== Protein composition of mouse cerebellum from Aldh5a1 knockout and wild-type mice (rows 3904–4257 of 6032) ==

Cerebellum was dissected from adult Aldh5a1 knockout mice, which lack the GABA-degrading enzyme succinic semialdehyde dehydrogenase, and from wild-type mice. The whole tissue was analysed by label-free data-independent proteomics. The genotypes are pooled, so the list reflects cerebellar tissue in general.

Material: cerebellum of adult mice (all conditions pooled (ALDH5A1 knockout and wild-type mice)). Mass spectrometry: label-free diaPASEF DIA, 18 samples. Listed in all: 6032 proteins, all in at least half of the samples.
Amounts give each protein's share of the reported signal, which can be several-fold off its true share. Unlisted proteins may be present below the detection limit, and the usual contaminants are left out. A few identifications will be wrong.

Eif4enif1 (Eukaryotic translation initiation factor 4E transporter): 29 ppm, detected in 13 of 18; Lpar1 (Lysophosphatidic acid receptor 1): 29 ppm; Bet1 (BET1 homolog): 29 ppm; Dbr1 (Lariat debranching enzyme): 29 ppm; Scg5 (Neuroendocrine protein 7B2): 29 ppm; Palmd (Palmdelphin): 29 ppm, detected in 14 of 18; Pdk1 ([Pyruvate dehydrogenase (acetyl-transferring)] kinase isozyme 1, mitochondrial): 29 ppm, detected in 16 of 18; Brcc3 (Lys-63-specific deubiquitinase BRCC36): 29 ppm; Ccs (Copper chaperone for superoxide dismutase): 29 ppm; Paf1 (RNA polymerase II-associated factor 1 homolog): 29 ppm, detected in 14 of 18.
Nrbp1 (Nuclear receptor-binding protein): 29 ppm, detected in 16 of 18; Cox20 (Cytochrome c oxidase assembly protein COX20, mitochondrial): 29 ppm; Fmnl2 (Formin-like protein 2): 29 ppm; Gfpt1 (Glutamine--fructose-6-phosphate aminotransferase [isomerizing] 1): 29 ppm; Wfs1 (Wolframin): 29 ppm; Xrcc5 (X-ray repair cross-complementing protein 5): 29 ppm; Exoc6b (Exocyst complex component 6B): 29 ppm; Abhd14b (Putative protein-lysine deacylase ABHD14B): 29 ppm, detected in 16 of 18; Top3b (DNA topoisomerase 3-beta-1): 29 ppm, detected in 16 of 18; Acot2 (Acyl-coenzyme A thioesterase 2, mitochondrial): 29 ppm.
Hdac6 (Protein deacetylase HDAC6): 29 ppm; Aqr (RNA helicase aquarius): 29 ppm, detected in 17 of 18; Dkc1 (H/ACA ribonucleoprotein complex subunit DKC1): 29 ppm; Efnb2 (Ephrin-B2): 29 ppm; Sbf2 (Myotubularin-related protein 13): 29 ppm; Slc12a4 (Solute carrier family 12 member 4): 29 ppm, detected in 17 of 18; Arhgap44 (Rho GTPase-activating protein 44): 29 ppm; Sorbs2 (Sorbin and SH3 domain-containing protein 2): 29 ppm; Exosc4 (Exosome complex component RRP41): 29 ppm; Mrps7 (Small ribosomal subunit protein uS7m): 29 ppm.
Sacs (Sacsin): 29 ppm; Ptar1 (Protein prenyltransferase alpha subunit repeat containing 1): 29 ppm, detected in 16 of 18; Prex2 (Phosphatidylinositol 3,4,5-trisphosphate-dependent Rac exchanger 2 protein): 29 ppm; Dzank1 (Double zinc ribbon and ankyrin repeat-containing protein 1): 29 ppm; Champ1 (Chromosome alignment-maintaining phosphoprotein 1): 29 ppm; Zmpste24 (CAAX prenyl protease 1 homolog): 29 ppm; Tmem263 (Transmembrane protein 263): 29 ppm; Thyn1 (Thymocyte nuclear protein 1): 29 ppm; Rpa1 (Replication protein A 70 kDa DNA-binding subunit): 29 ppm, detected in 15 of 18; Mlycd (Malonyl-CoA decarboxylase, mitochondrial): 28 ppm.
Dcun1d5 (DCN1-like protein 5): 28 ppm, detected in 14 of 18; Nhlrc2 (NHL repeat-containing protein 2): 28 ppm; Tmem223 (Transmembrane protein 223): 28 ppm, detected in 15 of 18; Myo1b (Unconventional myosin-Ib): 28 ppm; Arhgef11 (Rho guanine nucleotide exchange factor 11): 28 ppm; F3 (Tissue factor): 28 ppm; Pcmtd2 (Protein-L-isoaspartate O-methyltransferase domain-containing protein 2): 28 ppm, detected in 14 of 18; Dennd11 (DENN domain-containing protein 11): 28 ppm, detected in 11 of 18; Faf1 (FAS-associated factor 1): 28 ppm; Alkbh5 (RNA demethylase ALKBH5): 28 ppm, detected in 17 of 18.
Q9CWU4 (UPF0690 protein C1orf52 homolog): 28 ppm, detected in 15 of 18; RO60 (RNA-binding protein Ro60): 28 ppm; Efr3a (Protein EFR3 homolog A): 28 ppm, detected in 17 of 18; Esyt2 (Extended synaptotagmin-2): 28 ppm; Cdip1 (Cell death-inducing p53-target protein 1): 28 ppm, detected in 17 of 18; Cyld (Ubiquitin carboxyl-terminal hydrolase CYLD): 28 ppm, detected in 16 of 18; Hbb-y (Hemoglobin subunit epsilon-Y2): 28 ppm, detected in 15 of 18; Cpsf7 (Cleavage and polyadenylation specificity factor subunit 7): 28 ppm; Kazn (Kazrin): 28 ppm; Slc25a17 (Peroxisomal membrane protein PMP34): 28 ppm, detected in 16 of 18.
Wwox (WW domain-containing oxidoreductase): 28 ppm; Gprin3 (G protein-regulated inducer of neurite outgrowth 3): 28 ppm; Ptges2 (Prostaglandin E synthase 2): 28 ppm; Vps53 (Vacuolar protein sorting-associated protein 53 homolog): 28 ppm; Rmc1 (Regulator of MON1-CCZ1 complex): 28 ppm, detected in 16 of 18; Trappc8 (Trafficking protein particle complex 8): 28 ppm; Pnkp (Bifunctional polynucleotide phosphatase/kinase): 28 ppm, detected in 16 of 18; Cnpy4 (Protein canopy homolog 4): 28 ppm; Usp46 (Ubiquitin carboxyl-terminal hydrolase 46): 28 ppm; Q91WE4 (UPF0729 protein C18orf32 homolog): 28 ppm, detected in 14 of 18.
Gpt2 (Alanine aminotransferase 2): 28 ppm, detected in 16 of 18; Flnc (Filamin-C): 28 ppm; Pitpnm3 (Membrane-associated phosphatidylinositol transfer protein 3): 28 ppm, detected in 16 of 18; Cp (Ceruloplasmin): 28 ppm; Hdac1 (Histone deacetylase 1): 28 ppm; Fads1 (Acyl-CoA (8-3)-desaturase): 28 ppm, detected in 14 of 18; Map7 (Ensconsin): 28 ppm; Lama2 (Laminin subunit alpha-2): 28 ppm; Ddhd2 (Triacylglycerol hydrolase DDHD2): 28 ppm; Efnb3 (Ephrin-B3): 28 ppm, detected in 17 of 18.
Pcbp4 (Poly(rC)-binding protein 4): 28 ppm, detected in 17 of 18; Q8K207 (Uncharacterized protein C1orf21 homolog): 28 ppm; Tbce (Tubulin-specific chaperone E): 28 ppm, detected in 14 of 18; Crot (Peroxisomal carnitine O-octanoyltransferase): 28 ppm; Q9CYS6 (Uncharacterized protein C2orf72 homolog): 28 ppm, detected in 17 of 18; Abca5 (Cholesterol transporter ABCA5): 28 ppm, detected in 16 of 18; Dyrk1a (Dual specificity tyrosine-phosphorylation-regulated kinase 1A): 28 ppm; Dnmt1 (DNA (cytosine-5)-methyltransferase 1): 28 ppm, detected in 17 of 18; Micall1 (MICAL-like protein 1): 28 ppm; Mavs (Mitochondrial antiviral-signaling protein): 28 ppm, detected in 17 of 18.
Dgkb (Diacylglycerol kinase beta): 28 ppm, detected in 17 of 18; Thnsl1 (Threonine synthase-like 1): 28 ppm; Nwd1 (NACHT domain- and WD repeat-containing protein 1): 28 ppm, detected in 17 of 18; Arfgef1 (Brefeldin A-inhibited guanine nucleotide-exchange protein 1): 28 ppm; Zfr2 (Zinc finger RNA binding protein 2): 28 ppm, detected in 15 of 18; Cdkn2aip (CDKN2A-interacting protein): 28 ppm; Igsf3 (Immunoglobulin superfamily member 3): 28 ppm; Niban2 (Protein Niban 2): 28 ppm; Cacng8 (Voltage-dependent calcium channel gamma-8 subunit): 28 ppm; Nhlrc3 (NHL repeat-containing protein 3): 28 ppm, detected in 14 of 18.
Bnip3l (BCL2/adenovirus E1B 19 kDa protein-interacting protein 3-like): 28 ppm; Selenow (Selenoprotein W): 28 ppm; Clcn7 (H(+)/Cl(-) exchange transporter 7): 28 ppm, detected in 14 of 18; Enpp1 (Ectonucleotide pyrophosphatase/phosphodiesterase family member 1): 28 ppm; Ergic2 (Endoplasmic reticulum-Golgi intermediate compartment protein 2): 28 ppm; Nrn1 (Neuritin): 28 ppm; Sez6l (Seizure 6-like protein): 28 ppm; Ubac1 (Ubiquitin-associated domain-containing protein 1): 28 ppm, detected in 17 of 18; Cggbp1 (CGG triplet repeat-binding protein 1): 28 ppm, detected in 16 of 18; Rab27b (Ras-related protein Rab-27B): 28 ppm, detected in 15 of 18.
Hspbp1 (Hsp70-binding protein 1): 28 ppm, detected in 16 of 18; Slc24a4 (Sodium/potassium/calcium exchanger 4): 28 ppm, detected in 9 of 18; Taok3 (Serine/threonine-protein kinase TAO3): 28 ppm, detected in 16 of 18; Ubap1 (Ubiquitin-associated protein 1): 28 ppm, detected in 14 of 18; Specc1l (Cytospin-A): 28 ppm; Pex11b (Peroxisomal membrane protein 11B): 27 ppm; Mad1l1 (Mitotic spindle assembly checkpoint protein MAD1): 27 ppm, detected in 14 of 18; Epb41l4b (Erythrocyte membrane protein band 4.1 like 4b): 27 ppm; Mrpl47 (Large ribosomal subunit protein uL29m): 27 ppm, detected in 17 of 18; Cdk11b (Cyclin-dependent kinase 11B): 27 ppm.
Pdpr (Pyruvate dehydrogenase phosphatase regulatory subunit, mitochondrial): 27 ppm; Fkbp10 (Peptidyl-prolyl cis-trans isomerase FKBP10): 27 ppm, detected in 15 of 18; Tubgcp4 (Gamma-tubulin complex component 4): 27 ppm, detected in 13 of 18; Nup88 (Nuclear pore complex protein Nup88): 27 ppm, detected in 17 of 18; Hsf1 (Heat shock factor protein 1): 27 ppm, detected in 12 of 18; Apba2 (Amyloid-beta A4 precursor protein-binding family A member 2): 27 ppm; Dr1 (Protein Dr1): 27 ppm, detected in 15 of 18; Tmtc3 (Protein O-mannosyl-transferase TMTC3): 27 ppm, detected in 17 of 18; Nars2 (Asparaginyl-tRNA synthetase): 27 ppm, detected in 17 of 18; Lin7b (Protein lin-7 homolog B): 27 ppm, detected in 17 of 18.
Alg9 (Alpha-1,2-mannosyltransferase ALG9): 27 ppm, detected in 13 of 18; Nup43 (Nucleoporin Nup43): 27 ppm, detected in 17 of 18; Synrg (Synergin gamma): 27 ppm; S1pr1 (Sphingosine 1-phosphate receptor 1): 27 ppm; Ccsap (Centriole, cilia and spindle-associated protein): 27 ppm; Cmip (C-Maf-inducing protein): 27 ppm, detected in 16 of 18; Ephx1 (Epoxide hydrolase 1): 27 ppm; Ralgapa2 (Ral GTPase-activating protein subunit alpha-2): 27 ppm, detected in 14 of 18; Aqp1 (Aquaporin-1): 27 ppm, detected in 15 of 18; Klhl22 (Kelch-like protein 22): 27 ppm, detected in 17 of 18.
Ahi1 (Jouberin): 27 ppm; Stmn2 (Stathmin-2): 27 ppm, detected in 17 of 18; Emc10 (ER membrane protein complex subunit 10): 27 ppm, detected in 16 of 18; Cnot2 (CCR4-NOT transcription complex subunit 2): 27 ppm, detected in 16 of 18; Tmed2 (Transmembrane emp24 domain-containing protein 2): 27 ppm; Eif4ebp2 (Eukaryotic translation initiation factor 4E-binding protein 2): 27 ppm; Daam2 (Disheveled-associated activator of morphogenesis 2): 27 ppm, detected in 17 of 18; Zfyve1 (Zinc finger FYVE domain-containing protein 1): 27 ppm; Iba57 (Iron-sulfur cluster assembly factor IBA57, mitochondrial): 27 ppm, detected in 17 of 18; Mark4 (MAP/microtubule affinity-regulating kinase 4): 27 ppm.
Dock4 (Dedicator of cytokinesis protein 4): 27 ppm; Pcdh7 (Protocadherin 7): 27 ppm; Mfap1a/Mfap1b (Microfibrillar-associated protein 1A): 27 ppm; Nudt7 (Peroxisomal coenzyme A diphosphatase NUDT7): 27 ppm, detected in 12 of 18; Vta1 (Vacuolar protein sorting-associated protein VTA1 homolog): 27 ppm; Raf1 (RAF proto-oncogene serine/threonine-protein kinase): 27 ppm; Arhgef12 (Rho guanine nucleotide exchange factor 12): 27 ppm; Ca1 (Carbonic anhydrase 1): 27 ppm, detected in 17 of 18; Arfip2 (Arfaptin-2): 27 ppm; Chac2 (Putative glutathione-specific gamma-glutamylcyclotransferase 2): 27 ppm, detected in 12 of 18.
Prrc2a (Protein PRRC2A): 27 ppm; Dars2 (Aspartate--tRNA ligase, mitochondrial): 27 ppm, detected in 17 of 18; Rgs3 (Regulator of G-protein signaling 3): 27 ppm; Fa2h (Fatty acid 2-hydroxylase): 27 ppm; Mrpl45 (Large ribosomal subunit protein mL45): 27 ppm, detected in 17 of 18; Ctsf (Cathepsin F): 27 ppm, detected in 15 of 18; Txlna (Alpha-taxilin): 27 ppm; Dnph1 (5-hydroxymethyl-dUMP N-hydrolase): 27 ppm; Mrpl23 (Large ribosomal subunit protein uL23m): 27 ppm, detected in 17 of 18; Nxn (Nucleoredoxin): 27 ppm.
Gstt3 (Glutathione S-transferase theta-3): 27 ppm, detected in 14 of 18; Erbin (Erbin): 27 ppm; Cul4a (Cullin-4A): 27 ppm; Spast (Spastin): 27 ppm; Gga3 (ADP-ribosylation factor-binding protein GGA3): 27 ppm; Triap1 (TP53-regulated inhibitor of apoptosis 1): 27 ppm; Seh1l (Nucleoporin SEH1): 27 ppm; Drap1 (Dr1-associated corepressor): 27 ppm; Pum1 (Pumilio homolog 1): 27 ppm, detected in 17 of 18; Rbp1 (Retinol-binding protein 1): 27 ppm, detected in 17 of 18.
Osbpl8 (Oxysterol-binding protein-related protein 8): 27 ppm; Mrpl15 (Large ribosomal subunit protein uL15m): 27 ppm; Anln (Anillin): 27 ppm, detected in 17 of 18; Cpped1 (Serine/threonine-protein phosphatase CPPED1): 27 ppm; L2hgdh (L-2-hydroxyglutarate dehydrogenase, mitochondrial): 27 ppm; Pex5 (Peroxisomal targeting signal 1 receptor): 27 ppm; Ercc2 (General transcription and DNA repair factor IIH helicase subunit XPD): 27 ppm, detected in 16 of 18; Itgav (Integrin alpha-V): 27 ppm; Rae1 (mRNA export factor): 27 ppm; Wasf3 (Actin-binding protein WASF3): 27 ppm.
D3Ertd751e (UPF0462 protein C4orf33 homolog): 27 ppm; Itsn2 (Intersectin 2): 27 ppm, detected in 16 of 18; Q3TQI7 (Splicing factor C9orf78 homolog): 27 ppm; Itga3 (Integrin alpha-3): 26 ppm, detected in 13 of 18; Unc119b (Protein unc-119 homolog B): 26 ppm, detected in 17 of 18; Itgb8 (Integrin beta-8): 26 ppm, detected in 16 of 18; Lims1 (LIM and senescent cell antigen-like-containing domain protein 1): 26 ppm; Pip4p1 (Type 1 phosphatidylinositol 4,5-bisphosphate 4-phosphatase): 26 ppm; Mast4 (Microtubule-associated serine/threonine-protein kinase 4): 26 ppm, detected in 14 of 18; Fam136a (Protein FAM136A): 26 ppm, detected in 16 of 18.
Pigk (GPI-anchor transamidase): 26 ppm, detected in 16 of 18; Scrn3 (Secernin-3): 26 ppm; Gtf3c5 (General transcription factor 3C polypeptide 5): 26 ppm, detected in 17 of 18; Soat1 (Sterol O-acyltransferase 1): 26 ppm, detected in 16 of 18; Vps37c (Vacuolar protein sorting-associated protein 37C): 26 ppm, detected in 16 of 18; Eri3 (ERI1 exoribonuclease 3): 26 ppm, detected in 17 of 18; Tdrd7 (Tudor domain-containing protein 7): 26 ppm, detected in 16 of 18; Ankhd1 (Ankyrin repeat and KH domain containing 1): 26 ppm, detected in 17 of 18; Phyhd1 (Phytanoyl-CoA dioxygenase domain-containing protein 1): 26 ppm, detected in 17 of 18; Exosc8 (Exosome complex component RRP43): 26 ppm, detected in 16 of 18.
Pde4a (3',5'-cyclic-AMP phosphodiesterase 4A): 26 ppm, detected in 15 of 18; Micu3 (Calcium uptake protein 3, mitochondrial): 26 ppm; Exoc8 (Exocyst complex component 8): 26 ppm; Adam17 (Disintegrin and metalloproteinase domain-containing protein 17): 26 ppm, detected in 16 of 18; Efl1 (Elongation factor-like GTPase 1): 26 ppm; Cda (Cytidine deaminase): 26 ppm, detected in 11 of 18; Terf2 (Telomeric repeat-binding factor 2): 26 ppm; Ppp4r4 (Serine/threonine-protein phosphatase 4 regulatory subunit 4): 26 ppm; Stx8 (Syntaxin-8): 26 ppm, detected in 16 of 18; Fyttd1 (UAP56-interacting factor): 26 ppm, detected in 17 of 18.
Myh14 (Myosin-14): 26 ppm; Cep97 (Centrosomal protein of 97 kDa): 26 ppm; Dock7 (Dedicator of cytokinesis protein 7): 26 ppm; Camk1 (Calcium/calmodulin-dependent protein kinase type 1): 26 ppm; Phf20l1 (PHD finger protein 20-like protein 1): 26 ppm, detected in 17 of 18; Mrps11 (Small ribosomal subunit protein uS11m): 26 ppm; Garnl3 (GTPase-activating Rap/Ran-GAP domain-like protein 3): 26 ppm, detected in 16 of 18; Plxna2 (Plexin-A2): 26 ppm, detected in 15 of 18; Cul4b (Cullin-4B): 26 ppm; Scfd1 (Sec1 family domain-containing protein 1): 26 ppm.
Ccdc25 (Coiled-coil domain-containing protein 25): 26 ppm; Fam174a (Membrane protein FAM174A): 26 ppm; Ddc (Aromatic-L-amino-acid decarboxylase): 26 ppm; Dnajb14 (DnaJ homolog subfamily B member 14): 26 ppm, detected in 16 of 18; Phactr1 (Phosphatase and actin regulator 1): 26 ppm, detected in 16 of 18; Magi1 (Membrane-associated guanylate kinase, WW and PDZ domain-containing protein 1): 26 ppm, detected in 17 of 18; Morn4 (MORN repeat-containing protein 4): 26 ppm, detected in 16 of 18; Ssbp3 (Single-stranded DNA-binding protein 3): 26 ppm, detected in 15 of 18; Supt6h (Transcription elongation factor SPT6): 26 ppm; Tm7sf3 (Transmembrane 7 superfamily member 3): 26 ppm.
Lamb1 (Laminin subunit beta-1): 26 ppm; Wdr11 (WD repeat-containing protein 11): 26 ppm; Kirrel3 (Kin of IRRE-like protein 3): 26 ppm, detected in 15 of 18; Spry2 (Protein sprouty homolog 2): 26 ppm, detected in 16 of 18; Tmem11 (Transmembrane protein 11, mitochondrial): 26 ppm; Etnppl (Ethanolamine-phosphate phospho-lyase): 26 ppm; Atrx (Transcriptional regulator ATRX): 26 ppm; Nup37 (Nucleoporin Nup37): 26 ppm, detected in 17 of 18; Gatc (Glutamyl-tRNA(Gln) amidotransferase subunit C, mitochondrial): 26 ppm, detected in 16 of 18; Anxa11 (Annexin A11): 26 ppm.
Vamp7 (Vesicle-associated membrane protein 7): 26 ppm, detected in 17 of 18; Umad1 (UMAP1-MVP12 associated (UMA) domain containing 1): 26 ppm, detected in 13 of 18; Trim32 (E3 ubiquitin-protein ligase TRIM32): 26 ppm; Itm2c (Integral membrane protein 2C): 26 ppm, detected in 17 of 18; Ufl1 (E3 UFM1-protein ligase 1): 26 ppm; Mta1 (Metastasis-associated protein MTA1): 26 ppm; Jakmip1 (Janus kinase and microtubule interacting protein 1): 26 ppm; Elp4 (Elongator complex protein 4): 26 ppm; Tpk1 (Thiamine pyrophosphokinase 1): 26 ppm; Ufsp1 (Ufm1-specific protease 1): 26 ppm.
Gpaa1 (GPI-anchor transamidase component GPAA1): 26 ppm; Tle5 (TLE family member 5): 26 ppm; Ablim3 (Actin-binding LIM protein 3): 26 ppm; Tnks1bp1 (182 kDa tankyrase-1-binding protein): 26 ppm; Nt5c3b (7-methylguanosine phosphate-specific 5'-nucleotidase): 26 ppm; Hax1 (HCLS1-associated protein X-1): 26 ppm, detected in 17 of 18; Trabd (TraB domain-containing protein): 26 ppm, detected in 13 of 18; Mtcl2 (Microtubule cross-linking factor 2): 26 ppm, detected in 16 of 18; Tmem222 (Transmembrane protein 222): 26 ppm, detected in 15 of 18; Adgrb1 (Adhesion G protein-coupled receptor B1): 26 ppm, detected in 16 of 18.
Q922M7 (Ashwin): 26 ppm, detected in 16 of 18; Gys1 (Glycogen [starch] synthase, muscle): 26 ppm, detected in 16 of 18; Fbxo41 (F-box only protein 41): 26 ppm; Atpaf1 (ATP synthase mitochondrial F1 complex assembly factor 1): 26 ppm, detected in 16 of 18; Tbk1 (Serine/threonine-protein kinase TBK1): 26 ppm, detected in 17 of 18; Commd7 (COMM domain-containing protein 7): 26 ppm, detected in 16 of 18; Mtmr9 (Myotubularin-related protein 9): 26 ppm; Mapk8ip3 (C-Jun-amino-terminal kinase-interacting protein 3): 26 ppm; Scaper (S phase cyclin A-associated protein in the ER): 26 ppm; Fdps (Farnesyl pyrophosphate synthase): 26 ppm, detected in 12 of 18.
Serpinb9 (Leukocyte elastase inhibitor): 26 ppm; Rgs10 (Regulator of G-protein signaling 10): 26 ppm; Cops5 (COP9 signalosome complex subunit 5): 26 ppm; Ankrd34a (Ankyrin repeat domain 34A): 26 ppm, detected in 17 of 18; Slc30a6 (Zinc transporter 6): 25 ppm, detected in 13 of 18; Akap10 (A-kinase anchor protein 10, mitochondrial): 25 ppm; Fam114a2 (Protein FAM114A2): 25 ppm; Specc1 (Cytospin-B): 25 ppm; Tspyl4 (Testis-specific Y-encoded-like protein 4): 25 ppm; Syt3 (Synaptotagmin III): 25 ppm.
Hbs1l (HBS1-like protein): 25 ppm; Hid1 (Protein HID1): 25 ppm; Fgf12 (Fibroblast growth factor 12): 25 ppm, detected in 17 of 18; Diablo (Diablo IAP-binding mitochondrial protein): 25 ppm; Prrc2c (Protein PRRC2C): 25 ppm; Gmppa (Mannose-1-phosphate guanylyltransferase regulatory subunit alpha): 25 ppm; Dhrs11 (Dehydrogenase/reductase SDR family member 11): 25 ppm; Tor1aip1 (Torsin-1A-interacting protein 1): 25 ppm; Morf4l1 (Mortality factor 4-like protein 1): 25 ppm, detected in 16 of 18; Pelo (Protein pelota homolog): 25 ppm.
Scrib (Protein scribble homolog): 25 ppm; C2cd4c (C2 calcium-dependent domain-containing protein 4C): 25 ppm, detected in 17 of 18; Gpr37 (Prosaposin receptor GPR37): 25 ppm, detected in 15 of 18; Txnl4a (Thioredoxin-like protein 4A): 25 ppm, detected in 12 of 18; Rgl3 (Ral guanine nucleotide dissociation stimulator-like 3): 25 ppm, detected in 14 of 18; Lig3 (DNA ligase 3): 25 ppm, detected in 17 of 18; Nagk (N-acetyl-D-glucosamine kinase): 25 ppm; Adnp (Activity-dependent neuroprotector homeobox protein): 25 ppm; Camsap2 (Calmodulin-regulated spectrin-associated protein 2): 25 ppm; Spock2 (Testican-2): 25 ppm.
Lmtk3 (non-specific serine/threonine protein kinase): 25 ppm; Ramac (RNA guanine-N7 methyltransferase activating subunit): 25 ppm, detected in 14 of 18; Cryl1 (Lambda-crystallin homolog): 25 ppm; Armcx3 (Armadillo repeat-containing X-linked protein 3): 25 ppm, detected in 16 of 18; Memo1 (Protein MEMO1): 25 ppm; Dcun1d2 (DCN1-like protein 2): 25 ppm, detected in 16 of 18; Hdac4 (Histone deacetylase 4): 25 ppm; Akt1s1 (Proline-rich AKT1 substrate 1): 25 ppm; Lss (Lanosterol synthase): 25 ppm, detected in 17 of 18; Mrpl43 (Large ribosomal subunit protein mL43): 25 ppm, detected in 11 of 18.
Tmem178b (Transmembrane protein 178B): 25 ppm, detected in 15 of 18; Lpcat1 (Lysophosphatidylcholine acyltransferase 1): 25 ppm, detected in 17 of 18; Ddhd1 (DDHD domain containing 1): 25 ppm; Ilkap (Integrin-linked kinase-associated serine/threonine phosphatase 2C): 25 ppm; Jmjd6 (Bifunctional arginine demethylase and lysyl-hydroxylase JMJD6): 25 ppm, detected in 14 of 18; Kcna2 (Potassium voltage-gated channel subfamily A member 2): 25 ppm; Cnot9 (CCR4-NOT transcription complex subunit 9): 25 ppm, detected in 17 of 18; Ints11 (Integrator complex subunit 11): 25 ppm, detected in 15 of 18; Akap8 (A-kinase anchor protein 8): 25 ppm; Npy (Pro-neuropeptide Y): 25 ppm, detected in 13 of 18.
Phf3 (PHD finger protein 3): 25 ppm, detected in 16 of 18; Ddi2 (Protein DDI1 homolog 2): 25 ppm, detected in 17 of 18; Cog8 (Conserved oligomeric Golgi complex subunit 8): 25 ppm, detected in 15 of 18; Gigyf2 (GRB10-interacting GYF protein 2): 25 ppm; Ralyl (RNA-binding Raly-like protein): 25 ppm; Lrsam1 (E3 ubiquitin-protein ligase LRSAM1): 25 ppm, detected in 17 of 18; Tesc (Calcineurin B homologous protein 3): 25 ppm, detected in 15 of 18; Atp2c1 (Calcium-transporting ATPase type 2C member 1): 25 ppm; Ipo11 (Importin-11): 25 ppm; Mrps35 (Small ribosomal subunit protein mS35): 25 ppm.
Ranbp2 (E3 SUMO-protein ligase RanBP2): 25 ppm; Dynlt1 (Dynein light chain Tctex-type 1): 25 ppm; Ptprj (Receptor-type tyrosine-protein phosphatase eta): 25 ppm, detected in 17 of 18; Fgd1 (FYVE, RhoGEF and PH domain-containing protein 1): 25 ppm, detected in 17 of 18; Strip1 (Striatin-interacting protein 1): 25 ppm, detected in 17 of 18; Mtpap (Poly(A) RNA polymerase, mitochondrial): 25 ppm, detected in 15 of 18; Atg2b (Autophagy-related protein 2 homolog B): 25 ppm; Smpd4 (Sphingomyelin phosphodiesterase 4): 25 ppm; Sphk2 (Sphingosine kinase 2): 25 ppm; Pik3r1 (Phosphatidylinositol 3-kinase regulatory subunit alpha): 25 ppm.
Rnaseh2a (Ribonuclease H2 subunit A): 25 ppm, detected in 16 of 18; Metap1 (Methionine aminopeptidase 1): 25 ppm; Agl (Glycogen debranching enzyme): 25 ppm; Akt3 (RAC-gamma serine/threonine-protein kinase): 25 ppm.